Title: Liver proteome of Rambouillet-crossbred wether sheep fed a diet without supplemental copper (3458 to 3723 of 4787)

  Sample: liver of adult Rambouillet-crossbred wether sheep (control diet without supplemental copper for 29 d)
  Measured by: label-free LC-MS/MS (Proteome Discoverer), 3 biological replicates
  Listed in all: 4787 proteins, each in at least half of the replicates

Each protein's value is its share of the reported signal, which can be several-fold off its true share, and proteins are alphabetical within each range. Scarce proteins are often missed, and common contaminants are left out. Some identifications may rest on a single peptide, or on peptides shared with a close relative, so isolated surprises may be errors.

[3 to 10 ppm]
  AHNAK – AHNAK nucleoprotein
  CCDC51 – Coiled-coil domain containing 51
  COMMD10 – COMM domain containing 10
  CREB1 – cAMP responsive element binding protein 1
  DTD2 – D-aminoacyl-tRNA deacylase
  ERI3 – ERI1 exoribonuclease family member 3
  EXOC3 – Exocyst complex component 3
  GNPDA2 – Glucosamine-6-phosphate isomerase
  JEQ12_000702 – AMP deaminase
  JEQ12_001064 – Calsequestrin
  JEQ12_003006 – Centromere protein V
  JEQ12_003794 – 4'-phosphopantetheine phosphatase
  JEQ12_003950 – Protein Niban
  JEQ12_004053 – Leiomodin-1
  JEQ12_004096 – Kinesin-like protein KIF16B
  JEQ12_004265 – 5'-3' exoribonuclease
  JEQ12_004292 – Alpha-1,4 glucan phosphorylase
  JEQ12_005047 – MARVEL domain-containing protein
  JEQ12_005370 – DH domain-containing protein
  JEQ12_005453 – K Homology domain-containing protein
  JEQ12_005466 – Striatin N-terminal domain-containing protein
  JEQ12_005555 – EF-hand domain-containing protein
  JEQ12_005685 – MARVEL domain-containing protein
  JEQ12_007523 – Ig-like domain-containing protein
  JEQ12_008292 – Inositol 1,4,5-trisphosphate receptor
  JEQ12_009458 – DnaJ homolog subfamily C member 10
  JEQ12_009873 – Uncharacterized protein
  JEQ12_011381 – Uncharacterized protein
  JEQ12_011974 – Ras-related protein Rab-12
  JEQ12_011998 – Centrosomal protein of 192 kDa
  JEQ12_012211 – Insulin-like growth factor-binding protein complex acid labile subunit
  JEQ12_012752 – WD repeat domain phosphoinositide-interacting protein 2
  JEQ12_012998 – Catechol O-methyltransferase domain-containing protein 1
  JEQ12_013175 – Cationic amino acid transporter C-terminal domain-containing protein
  JEQ12_015043 – Tetraspanin
  JEQ12_015111 – CRIB domain-containing protein
  JEQ12_015419 – Multidrug resistance protein 1
  JEQ12_015711 – UBC core domain-containing protein
  JEQ12_016460 – UBX domain-containing protein 6
  JEQ12_016615 – Coagulation factor XII
  JEQ12_016999 – Protein FAM114A2
  JEQ12_017214 – Protein transport protein Sec24B
  JEQ12_017818 – Dual specificity mitogen-activated protein kinase kinase 1
  JEQ12_018262 – PA domain-containing protein
  JEQ12_018615 – SH3 domain-binding glutamic acid-rich-like protein
  JEQ12_019400 – Uncharacterized protein
  JEQ12_019500 – Syndecan
  LOC101109892 – Essential for reactive oxygen species protein
  LOC101111272 – MANSC domain-containing protein 4
  LOC101114941 – Complement factor H-related protein 3-like
  LOC101115331 – Golgi pH regulator
  LOC101119384 – Protein HP-25 homolog 1
  MEMO1 – Protein MEMO1
  MRPL44 – Mitochondrial ribosomal protein L44
  MRPL45 – Mitochondrial ribosomal protein L45
  NAPSA – Napsin A aspartic peptidase
  PAFAH1B2 – Platelet activating factor acetylhydrolase 1b catalytic subunit 2
  PARP12 – Poly(ADP-ribose) polymerase family member 12
  RABEP1 – Rabaptin, RAB GTPase binding effector protein 1
  RFX5 – Regulatory factor X5
  RNPS1 – RNA-binding protein with serine-rich domain 1
  SH3GLB1 – Endophilin-B1
  SHPK – Sedoheptulokinase
  SNAPIN – Biogenesis of lysosome-related organelles complex 1 subunit 7
  STYXL1 – Serine/threonine/tyrosine interacting like 1
  TRADD – Tumor necrosis factor receptor type 1-associated DEATH domain protein
  W5PM25 – CHM1B protein
  W5PNE0 – Mitochondrial import inner membrane translocase subunit TIM22
  WDR11 – WD repeat domain 11

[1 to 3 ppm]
  A0A6P9FQJ3 – S-phase kinase-associated protein 1
  ADSSL1 – Adenylosuccinate synthetase isozyme 1
  AFG1L – AFG1 like ATPase
  ALDH1L1 – formyltetrahydrofolate dehydrogenase
  AQP1 – Aquaporin-1
  ARSK – Arylsulfatase family member K
  ATP6V0C – V-type proton ATPase 16 kDa proteolipid subunit c
  ATP8B3 – Phospholipid-transporting ATPase
  B3VSB6 – Proteasome subunit beta
  C4NFF5 – Acetyl-CoA carboxylase
  CAPG – Capping actin protein, gelsolin like
  CCDC91 – Coiled-coil domain containing 91
  CHCHD7 – Coiled-coil-helix-coiled-coil-helix domain containing 7
  CHN2 – Chimaerin
  CLN5 – Bis(monoacylglycero)phosphate synthase CLN5
  CPTP – Ceramide-1-phosphate transfer protein
  CRLS1 – Cardiolipin synthase 1
  CRYZL1 – Crystallin zeta like 1
  DAP3 – Death associated protein 3
  DDO – D-aspartate oxidase
  DIO1 – Iodothyronine deiodinase
  DMAC2 – Distal membrane arm assembly complex 2
  DNAJB4 – DnaJ heat shock protein family (Hsp40) member B4
  DYNLT3 – Dynein light chain Tctex-type 3
  EEF1A2 – Eukaryotic translation elongation factor 1 alpha 2
  ELOVL5 – Elongation of very long chain fatty acids protein 5
  ELP2 – Elongator complex protein 2
  FAM151B – Family with sequence similarity 151 member B
  FITM2 – Fat storage inducing transmembrane protein 2
  FPGS – Folylpolyglutamate synthase
  GALNS – N-acetylgalactosamine-6-sulfatase
  GANC – Glucosidase alpha, neutral C
  GBA2 – Non-lysosomal glucosylceramidase
  GHR – Growth hormone receptor
  GOLGA7 – Golgin A7
  HPCAL1 – Hippocalcin like 1
  JEQ12_000092 – Secreted phosphoprotein 24
  JEQ12_000167 – Ras-related GTP-binding protein
  JEQ12_000332 – C2 domain-containing protein
  JEQ12_000340 – V-type proton ATPase subunit D
  JEQ12_000447 – Uncharacterized protein
  JEQ12_000657 – Ragulator complex protein LAMTOR5
  JEQ12_001153 – T-box domain-containing protein
  JEQ12_001437 – Zinc finger protein 148
  JEQ12_001535 – DNA-directed RNA polymerases I, II, and III subunit RPABC3
  JEQ12_002056 – Importin subunit alpha
  JEQ12_002392 – Zinc transporter ZIP11
  JEQ12_002499 – Aromatic amino acid beta-eliminating lyase/threonine aldolase domain-containing protein
  JEQ12_002839 – Cyclin-dependent kinase 12
  JEQ12_002995 – BCL2/adenovirus E1B 19 kDa protein-interacting protein 3-like
  JEQ12_003146 – Kinesin motor domain-containing protein
  JEQ12_003218 – Uncharacterized protein
  JEQ12_003269 – Uncharacterized protein
  JEQ12_003621 – Mitochondrial import inner membrane translocase subunit TIM23
  JEQ12_004056 – Importin N-terminal domain-containing protein
  JEQ12_004185 – Heat shock 70 kDa protein 14
  JEQ12_004352 – Caspase recruitment domain-containing protein
  JEQ12_004625 – Beta-catenin-like protein 1 N-terminal domain-containing protein
  JEQ12_004797 – Craniofacial development protein 1
  JEQ12_005259 – Protein phosphatase 1 regulatory subunit 14
  JEQ12_005295 – Glia maturation factor
  JEQ12_005314 – PLD phosphodiesterase domain-containing protein
  JEQ12_005364 – [tau protein] kinase
  JEQ12_006125 – Olfactomedin-like domain-containing protein
  JEQ12_006222 – Globin family profile domain-containing protein
  JEQ12_006332 – Ragulator complex protein LAMTOR1
  JEQ12_006789 – Occludin
  JEQ12_007020 – Lipid scramblase CLPTM1L
  JEQ12_007387 – Transient receptor potential cation channel subfamily V member 4
  JEQ12_007599 – Transport and Golgi organization protein 2 homolog
  JEQ12_007767 – Hepatoma-derived growth factor-related protein 3
  JEQ12_007874 – Ubiquitin-like protein 7
  JEQ12_008097 – asparaginase
  JEQ12_008109 – PDZ domain-containing protein
  JEQ12_008200 – WD repeat-containing protein 48
  JEQ12_008357 – PX domain-containing protein kinase-like protein
  JEQ12_008365 – Endonuclease/exonuclease/phosphatase domain-containing protein
  JEQ12_008404 – WD repeat-containing protein 82
  JEQ12_008423 – G-protein coupled receptors family 3 profile domain-containing protein
  JEQ12_008426 – DDB1- and CUL4-associated factor 1
  JEQ12_008566 – Phosphatidate cytidylyltransferase, mitochondrial
  JEQ12_008877 – Gluconokinase
  JEQ12_008964 – HP domain-containing protein
  JEQ12_009091 – Beta-1,3-galactosyl-O-glycosyl-glycoprotein beta-1,6-N-acetylglucosaminyltransferase
  JEQ12_009419 – Myc box-dependent-interacting protein 1
  JEQ12_009562 – 40S ribosomal protein S4
  JEQ12_009647 – Rab3 GTPase-activating protein catalytic subunit
  JEQ12_009738 – tRNA wybutosine-synthesizing protein 5
  JEQ12_009851 – Protein kinase domain-containing protein
  JEQ12_009900 – Secretogranin-2
  JEQ12_010010 – protein-tyrosine-phosphatase
  JEQ12_010231 – glutamate--cysteine ligase
  JEQ12_010270 – High mobility group protein HMG-I/HMG-Y
  JEQ12_010452 – Ig-like domain-containing protein
  JEQ12_010557 – Guanine nucleotide-binding protein-like 1
  JEQ12_010565 – Tripartite motif-containing protein 26
  JEQ12_010677 – B30.2/SPRY domain-containing protein
  JEQ12_010830 – Serine/threonine-protein kinase PRP4 homolog
  JEQ12_010931 – Alpha-1,3-glucosyltransferase
  JEQ12_011559 – 3-hydroxyisobutyrate dehydrogenase, mitochondrial
  JEQ12_011627 – Steroid 17-alpha-hydroxylase/17,20 lyase
  JEQ12_012308 – Cytokine-like nuclear factor N-PAC
  JEQ12_012466 – Rab GTPase-binding effector protein 2
  JEQ12_012562 – 28S ribosomal protein S17, mitochondrial
  JEQ12_012563 – Uncharacterized protein
  JEQ12_012639 – Protein CASP
  JEQ12_012788 – CHCH domain-containing protein
  JEQ12_013010 – Uncharacterized protein
  JEQ12_013272 – Phospholipid/glycerol acyltransferase domain-containing protein
  JEQ12_013374 – Rab-like protein 6
  JEQ12_013391 – WD repeat-containing protein 5
  JEQ12_013470 – K Homology domain-containing protein
  JEQ12_013499 – Endonuclease
  JEQ12_013793 – WD repeat-containing protein 92
  JEQ12_013812 – Uncharacterized protein
  JEQ12_013933 – Peroxisomal membrane protein PEX13
  JEQ12_014052 – HEAT repeat-containing protein 5B
  JEQ12_014214 – Anaphase-promoting complex subunit 1
  JEQ12_014250 – PRKC apoptosis WT1 regulator protein
  JEQ12_014280 – Heterogeneous nuclear ribonucleoprotein K
  JEQ12_014288 – 39S ribosomal protein L42, mitochondrial
  JEQ12_014561 – PIPK domain-containing protein
  JEQ12_014576 – Signal transducer and activator of transcription
  JEQ12_014615 – sulfite oxidase
  JEQ12_015107 – BH3-interacting domain death agonist
  JEQ12_015374 – D-ribitol-5-phosphate cytidylyltransferase
  JEQ12_015378 – W2 domain-containing protein
  JEQ12_015991 – TBC1 domain family member 9B
  JEQ12_016365 – Rho guanine nucleotide exchange factor 18
  JEQ12_016444 – protein-tyrosine-phosphatase
  JEQ12_016737 – Uncharacterized protein
  JEQ12_016750 – DNA-directed RNA polymerase II subunit E
  JEQ12_016757 – Cold-inducible RNA-binding protein
  JEQ12_016915 – Protein YIPF5
  JEQ12_016980 – Glutathione peroxidase
  JEQ12_017253 – Ragulator complex protein LAMTOR3
  JEQ12_017608 – Syntaxin-18
  JEQ12_017737 – Cysteine dioxygenase
  JEQ12_017755 – 3-hydroxy-3-methylglutaryl coenzyme A reductase
  JEQ12_017861 – ADP-dependent glucokinase
  JEQ12_018938 – Sugar phosphate phosphatase
  JEQ12_019017 – G-protein coupled receptors family 1 profile domain-containing protein
  JEQ12_019395 – Acetyl-CoA acetyltransferase, cytosolic
  JEQ12_019714 – Histone-binding protein RBBP4 N-terminal domain-containing protein
  JEQ12_020006 – WD repeat-containing protein 13
  JEQ12_020197 – Fibronectin type-III domain-containing protein
  JEQ12_020199 – N-terminal amino-acid N(alpha)-acetyltransferase NatA
  JEQ12_020240 – Vesicle-associated membrane protein 7
  JEQ12_020549 – CW-type domain-containing protein
  JEQ12_020577 – RRM domain-containing protein
  JEQ12_020594 – RRM domain-containing protein
  KLHL1 – Kelch like family member 1
  KRAS – KRAS proto-oncogene, GTPase
  LCLAT1 – Lysocardiolipin acyltransferase 1
  LGALS8 – Galectin
  LOC101102548 – aldehyde oxidase
  LOC101107295 – Alanyl-tRNA editing protein Aarsd1
  LOC101108419 – Glycine N-acyltransferase-like protein
  LOC101109593 – ALG13 UDP-N-acetylglucosaminyltransferase subunit
  LSM12 – LSM12 homolog
  MCU – Calcium uniporter protein
  MMS19 – MMS19 nucleotide excision repair protein
  MRPL11 – Mitochondrial ribosomal protein L11
  MRPL3 – Mitochondrial ribosomal protein L3
  MRPL46 – 39S ribosomal protein L46, mitochondrial
  MRPS7 – Mitochondrial ribosomal protein S7
  NCBP1 – Nuclear cap binding protein subunit 1
  NUDT2 – Bis(5'-nucleosyl)-tetraphosphatase [asymmetrical]
  OGT – UDP-N-acetylglucosamine--peptide N-acetylglucosaminyltransferase 110 kDa subunit
  OSBPL9 – Oxysterol-binding protein
  PIPOX – sarcosine oxidasee (formaldehyde-forming)
  POLR2B – DNA-directed RNA polymerase subunit beta
  Q8WN59 – Galectin-14
  RAB4B – Ras-related protein Rab-4
  RASAL2 – RAS protein activator like 2
  RBM25 – RNA binding motif protein 25
  REEP6 – Receptor expression-enhancing protein
  RETREG3 – Reticulophagy regulator family member 3
  RNF7 – Ring finger protein 7
  RPA3 – Replication protein A3
  SF3B4 – Splicing factor 3b subunit 4
  SLC25A44 – Solute carrier family 25 member 44
  SLC3A2 – Solute carrier family 3 member 2
  SLIRP – SRA stem-loop-interacting RNA-binding protein
  SPARC
  SRY – Sex-determining region Y protein
  STAM – Signal transducing adaptor molecule
  SYNPO2 – Synaptopodin 2
  TBXAS1 – Thromboxane A synthase 1
  TGM2 – Transglutaminase 2
  tlr3 – Toll-like receptor 3
  VPS37A – VPS37A subunit of ESCRT-I
  W5NXL3 – Apolipoprotein L3
  W5PNJ8 – C-type lectin domain family 4 member F
  W5PVA3 – Thioredoxin domain containing 9
  W5PVE8 – RAB33B, member RAS oncogene family
  XPOT – Exportin-T